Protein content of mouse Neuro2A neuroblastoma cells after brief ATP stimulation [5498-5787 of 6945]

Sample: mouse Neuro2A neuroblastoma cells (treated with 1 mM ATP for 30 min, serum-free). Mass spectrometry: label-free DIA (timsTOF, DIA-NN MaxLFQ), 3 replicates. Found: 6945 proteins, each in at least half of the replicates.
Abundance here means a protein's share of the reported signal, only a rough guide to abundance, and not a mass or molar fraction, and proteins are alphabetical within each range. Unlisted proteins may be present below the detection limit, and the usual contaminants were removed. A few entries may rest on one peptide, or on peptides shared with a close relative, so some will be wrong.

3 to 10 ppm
Abca2 [P41234]
Abcd1 [P48410]
Acot11 [Q8VHQ9]
Acp2 [P24638]
Adat3 [Q6PAT0]
Adck5 [Q80V03]
Adnp2 [Q8CHC8]
Adrbk2
Afg1l [Q3V384]
Aifm2 [Q8BUE4]
Alg14 [Q9D081]
Angel2 [Q8K1C0]
Ankrd11 [E9Q4F7]
Ankrd44 [B2RXR6]
Arhgap11a [Q80Y19]
Arhgap35 [Q91YM2]
Armc9 [Q9D2I5]
Arrdc1 [Q99KN1]
Asic1 [Q6NXK8]
Atf6b [O35451]
Atg12 [Q9CQY1]
Atg4a [Q8C9S8]
Atp2c1 [Q80XR2]
Atr [Q9JKK8]
Atrn [Q9WU60]
Axin1 [O35625]
Azi2 [Q9QYP6]
B3galt6 [Q91Z92]
Bard1 [O70445]
Becn1 [O88597]
Bex2 [Q9WTZ8]
Bloc1s5 [Q8R015]
Blzf1 [Q8R2X8]
Bmpr1a [P36895]
Bmt2
Bnip2 [O54940]
Bok [O35425]
Brsk2 [Q69Z98]
C1ql1 [O88992]
Cacfd1 [Q8BG21]
Caskin2 [Q8VHK1]
Cblb [Q3TTA7]
Cbx4 [O55187]
Cc2d1b [Q8BRN9]
Ccdc186 [Q8C9S4]
Ccdc50 [Q810U5]
Ccne1 [Q61457]
Ccny [Q8BGU5]
Cdc37l1 [Q9CZP7]
Cdc42bpa [Q3UU96]
Cdk12 [Q14AX6]
Cdk13 [Q69ZA1]
Cep43 [Q66JX5]
Chac2 [Q9CQG1]
Chd8 [Q09XV5]
Chek2 [Q9Z265]
Chid1 [Q922Q9]
Ciao3 [Q7TMW6]
Clk4 [O35493]
Clstn1 [Q9EPL2]
Cmtm4 [Q8CJ61]
Cmtr2 [Q8BWQ4]
Cnr1 [P47746]
Coa3 [Q9D2R6]
Commd8 [Q9CZG3]
Coq10b [Q3THF9]
Cox16 [Q9CR63]
Cox7c [P17665]
Creb1 [Q01147]
Ctif [Q6PEE2]
Cyb5r2 [Q3KNK3]
Cyld [Q80TQ2]
D17h6s53e [Q9Z1R4]
D2hgdh [Q8CIM3]
Daam1 [Q8BPM0]
Dcp1a [Q91YD3]
Dctpp1 [Q9QY93]
Ddx11 [Q6AXC6]
Ddx59 [Q9DBN9]
Depdc1b [Q8BH88]
Deptor [Q570Y9]
Dnajb2 [Q9QYI5]
Dnajc10 [Q9DC23]
Dnajc24 [Q91ZF0]
Dock3 [Q8CIQ7]
Donson [Q9QXP4]
Dusp11 [Q6NXK5]
Dym [Q8CHY3]
Ebag9 [Q9D0V7]
Eef1akmt1 [Q9CY45]
Efcab7 [Q8VDY4]
Egln1 [Q91YE3]
Eif5a2 [Q8BGY2]
Emsy [Q8BMB0]
Enpp5 [Q9EQG7]
Epn1 [Q80VP1]
Etv3 [Q8R4Z4]
Fadd [Q61160]
Fam185a [Q7TPD2]
Fam76a [Q922G2]
Fam76b [Q80XP8]
Fanci [Q8K368]
Fbll1 [Q80WS3]
Fbxo25 [Q9D2Y6]
Fbxo45 [Q8K3B1]
Fbxo5 [Q7TSG3]
Fibp [Q9JI19]
Fmnl2 [A2APV2]
Foxo3 [Q9WVH4]
Fstl1 [Q62356]
Fut8 [Q9WTS2]
Fxn [O35943]
Galt [Q03249]
Garnl3 [Q3V0G7]
Gfer [P56213]
Ggnbp2 [Q5SV77]
Gmeb2 [P58929]
Gnb5 [P62881]
Gorab [Q8BRM2]
Gpalpp1 [Q69ZC8]
Gpc6 [Q9R087]
H2bc3 [Q64475]
Helq [Q2VPA6]
Herpud1 [Q9JJK5]
Hint3 [Q9CPS6]
Hltf [Q6PCN7]
Hmbox1 [Q8BJA3]
Homer1 [Q9Z2Y3]
Hsf1 [P38532]
Ing2 [Q9ESK4]
Ino80c [Q8BHA0]
Ireb2 [Q811J3]
Jmjd1c [Q69ZK6]
Kat8 [Q9D1P2]
Kcnab2 [P62482]
Kiaa0513 [Q8R0A7]
Kmt2c [Q8BRH4]
Kmt5c [Q6Q783]
Krit1 [Q6S5J6]
L3mbtl2 [P59178]
Large1 [Q9Z1M7]
Loxl2 [P58022]
Lpp [Q8BFW7]
Lrch4 [Q921G6]
Lrrc42 [Q8R2U7]
Lztr1 [Q9CQ33]
Man2b1 [O09159]
Map4k5 [Q8BPM2]
Mapkap1 [Q8BKH7]
Mark3 [Q03141]
Mast1 [Q9R1L5]
Mastl [Q8C0P0]
Mcur1 [Q9CXD6]
Meis1 [Q60954]
Mfge8 [P21956]
Mis18a [Q9CZJ6]
Mmp17 [Q9R0S3]
Mnd1 [Q8K396]
Mprip [P97434]
Mterf2 [Q8BKY8]
Mthfr [Q9WU20]
Mtmr12 [Q80TA6]
Mtnd2
Naip2 [Q9QUK4]
Nap1l5 [Q9JJF0]
Nbeal2 [Q6ZQA0]
Nccrp1 [G3X9C2]
Ndfip1 [Q8R0W6]
Ndrg4 [Q8BTG7]
Ndufab1 [Q9CR21]
Ndufb7 [Q9CR61]
Neo1 [P97798]
Nkiras1 [Q8CEC5]
Npat [Q8BMA5]
Nptxr [Q99J85]
Nrbf2 [Q8VCQ3]
Nufip1 [Q9QXX8]
Osbpl10 [S4R1M9]
Osbpl2 [Q8BX94]
Pacs2 [Q3V3Q7]
Parp9 [Q8CAS9]
Pbx2 [O35984]
Pcgf6 [Q99NA9]
Pdzd11 [Q9CZG9]
Pgpep1 [Q9ESW8]
Phykpl [Q8R1K4]
Pigo [Q9JJI6]
Pip5k1c [O70161]
Pms2 [P54279]
Pnisr [A2AJT4]
Pnpla2 [Q8BJ56]
Pnpla7 [A2AJ88]
Podxl [Q9R0M4]
Poglut3 [G5E897]
Pomt1 [Q8R2R1]
Ppm1d [Q9QZ67]
Ppm1h [Q3UYC0]
Ppp3r1 [Q63810]
Prmt9 [Q3U3W5]
Prpf40b [Q80W14]
Psenen [Q9CQR7]
Ptgir [P43252]
Pttg1 [Q9CQJ7]
Pxk [Q8BX57]
R3hcc1l [Q8BJM3]
Rab24 [P35290]
Rai1 [Q61818]
Rap1gap2 [Q5SVL6]
Rbl1 [Q64701]
Rbm4 [Q8C7Q4]
Rbms2 [Q8VC70]
Rbmx2 [Q8R0F5]
Rex1bd [Q9CYZ6]
Rgs7 [O54829]
Ric1 [Q69ZJ7]
Ring1 [O35730]
Rnf187 [Q8BFX1]
Rpap2 [Q8VC34]
Rpusd3 [Q14AI6]
Rsrc2 [A2RTL5]
Rtkn2 [Q14B46]
Samd8 [Q9DA37]
Saysd1 [Q8K190]
Sbno2 [Q7TNB8]
Scap [Q6GQT6]
Serpini1 [O35684]
Sesn1 [P58006]
Sinhcaf [Q8C8M1]
Sirt4 [Q8R216]
Slc12a7 [Q9WVL3]
Slc39a14 [Q75N73]
Slc5a6 [Q5U4D8]
Slc6a15 [Q8BG16]
Smim8 [Q9CQQ0]
Smpd1 [Q04519]
Smpd3 [Q9JJY3]
Soat1 [Q61263]
Sohlh2 [Q9D489]
Sox9 [Q04887]
Sp2 [Q9D2H6]
Spc24 [Q9D083]
Sprtn [G3X912]
Srebf1 [Q9WTN3]
Ssh2 [Q5SW75]
Stam2 [O88811]
Stambpl1 [Q76N33]
Stk11ip [Q3TAA7]
Stx4 [P70452]
Sv2b [Q8BG39]
Taf11 [Q99JX1]
Taf7 [Q9R1C0]
Tango6 [Q8C3S2]
Taok2 [Q6ZQ29]
Tbc1d7 [Q9D0K0]
Tbck [Q8BM85]
Tg [O08710]
Thbs3 [Q05895]
Them4 [Q3UUI3]
Tiam1 [Q60610]
Tln2 [Q71LX4]
Tmbim6 [Q9D2C7]
Tmcc3 [Q8R310]
Tmem129 [Q8K304]
Tmem168 [Q91VX9]
Trim35 [Q8C006]
Trim44 [Q9QXA7]
Trim46 [Q7TNM2]
Trim59 [Q922Y2]
Trio [Q0KL02]
Tspan15 [F7BWT7]
Tube1 [Q9D6T1]
Tubgcp5 [Q8BKN5]
Tyw3 [Q8BSA9]
Uaca [Q8CGB3]
Unc119 [Q9Z2R6]
Unk [Q8BL48]
Upp1 [P52624]
Vamp2 [P63044]
Vps8 [Q0P5W1]
Wac [Q924H7]
Wipf2 [Q6PEV3]
Wipi1 [Q8R3E3]
Yaf2 [Q99LW6]
Yes1 [Q04736]
Zfp62 [Q8C827]
Zfyve1 [Q810J8]
Zmat3 [O54836]
Zmym3 [Q9JLM4]
Znf106 [O88466]
Znf182 [Q6P560]